**Arabidopsis thaliana ER membrane protein complex subunit 10 (At1g65270)**

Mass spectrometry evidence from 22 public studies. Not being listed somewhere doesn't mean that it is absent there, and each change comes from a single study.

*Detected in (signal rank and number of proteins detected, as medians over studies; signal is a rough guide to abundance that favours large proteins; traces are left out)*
seed; rank 1600 of 7800 (1 study)
seedling; rank 1400 of 4500 (6 studies, 890 to 2500)
root; rank 1700 of 6600 (3 studies, 1100 to 2200)
whole plant; rank 1800 of 4600 (5 studies, 1300 to 3200)
mature pollen; rank 1800 of 3700 (1 study)
shoot; rank 2200 of 5000 (2 studies, 2000 to 2500)
leaf; rank 1800 of 3300 (4 studies, 1700 to 1900)

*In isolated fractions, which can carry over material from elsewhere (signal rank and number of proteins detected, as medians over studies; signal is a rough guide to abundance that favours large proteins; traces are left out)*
inflorescence, nuclei-enriched extract; rank 830 of 3200 (1 study)

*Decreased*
Cvi-0 vs Col-0, imbibed seeds, polysomal fraction — seeds of Arabidopsis thaliana accession Cvi-0 vs seeds of Arabidopsis thaliana accession Col-0 — 2.1-fold (n=3)
carbon starvation vs control with carbon — Arabidopsis thaliana Col-0 plants — 2.4-fold (n=4)
carbon starvation vs control with carbon, in atg8 nine-gene mutant — Arabidopsis thaliana plants — 1.7-fold (n=4)